== GABRB3 Gamma-aminobutyric acid receptor subunit beta-3, Homo sapiens ==

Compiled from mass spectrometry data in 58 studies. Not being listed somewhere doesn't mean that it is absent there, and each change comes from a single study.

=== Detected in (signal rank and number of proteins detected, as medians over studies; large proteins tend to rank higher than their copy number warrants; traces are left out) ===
iPSC-derived cortical neurons; rank 910 of 4600 (1 study)
occipital cortex; rank 950 of 3800 (1 study)
parietal cortex; rank 960 of 3700 (1 study)
entorhinal cortex; rank 1100 of 4800 (1 study)
temporal lobe; rank 1000 of 3800 (1 study)
CA1 region of hippocampus; rank 1300 of 5300 (1 study)
premotor cortex; rank 1300 of 3700 (1 study)
perirhinal cortex; rank 1500 of 4900 (1 study)
hippocampus; rank 1800 of 5000 (2 studies, 1500 to 2000)
hippocampal graft (Homo sapiens with Mus musculus); rank 2400 of 7600 (1 study)
frontal cortex; rank 1900 of 3900 (2 studies, 1300 to 2500)
brain; rank 2500 of 5500 (2 studies, 1400 to 3600)
cortical organoids; rank 2500 of 5500 (2 studies, 2000 to 3100)
dentate gyrus; rank 2400 of 4900 (1 study)
temporal cortex; rank 2400 of 4800 (2 studies, 2200 to 2600)
cerebral cortex; rank 2700 of 5500 (5 studies, 1700 to 3400)
motor cortex; rank 2000 of 3000 (1 study)
iPSC-derived dopaminergic neurons; rank 3500 of 8800 (1 study)
A549 cells; rank 3900 of 7900 (3 studies, 3400 to 5300)
prefrontal cortex; rank 4100 of 8500 (1 study)
iPSC-derived neurons; rank 4200 of 8200 (2 studies, 3000 to 5300)
cerebral organoids; rank 4100 of 7500 (3 studies, 3400 to 4200)
iPSC-derived midbrain dopaminergic neurons; rank 4000 of 6800 (2 studies, 3700 to 4200)
brain organoids (Homo sapiens with Oropouche virus); rank 3600 of 5200 (1 study)
embryoid bodies; rank 4900 of 9500 (1 study)
embryonic stem cells; rank 4300 of 7200 (1 study)
induced pluripotent stem cells; rank 4600 of 7900 (9 studies, middle half 4100 to 5100)
D283 Med cells; rank 5300 of 9600 (1 study)
medulloblastoma; rank 5200 of 8200 (1 study)
medulloblastoma tumor; rank 5300 of 8300 (1 study)
HEK293 cells; rank 5800 of 8700 (1 study)
MAST109 cells; rank 6000 of 8700 (1 study)
Mast97 cells; rank 6100 of 8700 (1 study)
iPSC-derived cardiomyocytes; rank 7300 of 11000 (1 study)

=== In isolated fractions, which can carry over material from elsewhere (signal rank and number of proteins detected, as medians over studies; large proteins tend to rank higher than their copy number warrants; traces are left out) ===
A549 cells, early endosomes (Homo sapiens with Influenza A virus); rank 1400 of 7400 (1 study)
angular gyrus, sarkosyl-insoluble fraction; rank 1500 of 7500 (1 study)
NB-EBC1 cells, plasma membrane; rank 1400 of 5000 (1 study)
A549 cells, late endosomes (Homo sapiens with Influenza A virus); rank 2000 of 7200 (1 study)

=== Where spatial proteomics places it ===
plasma membrane; iNeurons, A549 cells

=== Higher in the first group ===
10-week cortical organoids differentiated from human induced pluripotent stem cells vs human induced pluripotent stem cells (UCLiOO017-A-1 line) | cortical organoids (IDMA medium) vs undifferentiated iPSCs | 3.4× (n=3)
10-week cortical organoids differentiated from human induced pluripotent stem cells vs human induced pluripotent stem cells (UCLiOO017-A-1 line) | cortical organoids (BrainPhys medium) vs undifferentiated iPSCs | 3× (n=3)
human neural stem cells differentiated in culture for 14 days vs human neural stem cells in culture | 14 days of differentiation (PBS) vs undifferentiated | 3.4× (n=3)
human hiPSC-derived Ngn2-induced neurons vs human hiPSCs | Ngn2-induced neurons (18 days) vs hiPSCs | 4× (n=2)
human iPSC-derived NGN2-induced glial-free excitatory neurons (igNeurons) differentiated from iPSCs | day 15 vs day 9 of differentiation | 2.4× (n=3)
human iPSC-derived NGN2-induced glial-free excitatory neurons (igNeurons) differentiated from iPSCs | day 40 neurons vs undifferentiated iPSCs | 4.4× (n=3)
human induced pluripotent stem cells 201B7 vs human dermal fibroblasts HDF1388 in culture | iPSC 201B7 vs parental dermal fibroblasts | quantified only in iPSC (n=3)
human KOLF2.1J iPSCs differentiated into neurons in culture | day 21 of neuronal differentiation vs undifferentiated iPSCs | 1.7× (n=5)
human KOLF2.1J iPSCs differentiated into neurons in culture | day 28 of neuronal differentiation vs undifferentiated iPSCs | 2.7× (n=5)
intact dorsal forebrain-enriched telencephalic organoids grown from human H9 embryonic stem cells | day 90 vs day 60 | 1.4× (n=3)

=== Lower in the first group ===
induced hepatocytes differentiated from human iPSCs in culture vs human induced pluripotent stem cells | induced hepatocytes vs iPSCs, both control | quantified only in iPSC control (n=5)
human iPSC-derived cells carrying doxycycline-inducible NGN2, cultured feeder-free | day 7 of neuronal induction vs undifferentiated iPSCs | 4.3× (n=3)
human iPSC-derived endothelial cells vs human induced pluripotent stem cells | iPSC-derived endothelial cells (day 21) vs undifferentiated iPSCs | quantified only in iPSC (n=3)
human KOLF2.1J iPSCs differentiated into neurons in culture | day 3 of neuronal differentiation vs undifferentiated iPSCs | 1.6× (n=5)
human KOLF2.1J iPSCs differentiated into neurons in culture | day 7 of neuronal differentiation vs undifferentiated iPSCs | 1.8× (n=5)
human KOLF2.1J iPSCs differentiated into neurons in culture | day 10 of neuronal differentiation vs undifferentiated iPSCs | 2× (n=5)
human iPSC-derived (KOLF2.1J) neurons differentiated for 21 days | HSV-1 (MOI 1, 5 days) vs mock infection | 1.7× (n=3)
human Ff-I01 iPSCs differentiated into hepatocyte-like cells in 2D culture | day 4 of differentiation vs day 0 iPSCs | 2.5× (n=2)
human Ff-I01 iPSCs differentiated into hepatocyte-like cells in 2D culture | day 9 of differentiation vs day 0 iPSCs | 2.5× (n=3)
human Ff-I01 iPSCs differentiated into hepatocyte-like cells in 2D culture | day 11 of differentiation vs day 0 iPSCs | 3.7× (n=3)
human Ff-I01 iPSCs differentiated into hepatocyte-like cells in 2D culture | day 13 of differentiation vs day 0 iPSCs | 5.4× (n=3)
human Ff-I01 iPSCs differentiated into hepatocyte-like cells in 2D culture | day 21 of differentiation vs day 0 iPSCs | 6.8× (n=3)
human naive pluripotent stem cells differentiated in 2D culture toward trophectoderm | 2% DMSO vs N2B27 medium without DMSO | 1.9×

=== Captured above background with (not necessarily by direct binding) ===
anti-p62 immunoprecipitates from human A549 cells vs IgG control immunoprecipitates from human A549 cells | p62 pull-down vs IgG control, untreated cells | 3.5× (n=4)
streptavidin pull-downs of biotinylated proteins from CD9-knockout human A549 lung epithelial cells | CD9-TurboID vs cytosolic TurboID, 30 min biotin | quantified only in CD9 uninfected 30 min (n=3)
streptavidin pull-downs of biotinylated proteins from CD9-knockout human A549 lung epithelial cells | CD9-TurboID vs cytosolic TurboID, 60 min biotin | quantified only in CD9 uninfected 60 min (n=3)
streptavidin pull-downs of biotinylated proteins from CD9-knockout human A549 lung epithelial cells | CD9-TurboID vs cytosolic TurboID, 240 min biotin | quantified only in CD9 uninfected 240 min (n=3)

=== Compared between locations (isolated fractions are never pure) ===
Homo sapiens A549 cells | late vs early endosomes, infected without amphotericin B | 1.5× lower (n=3)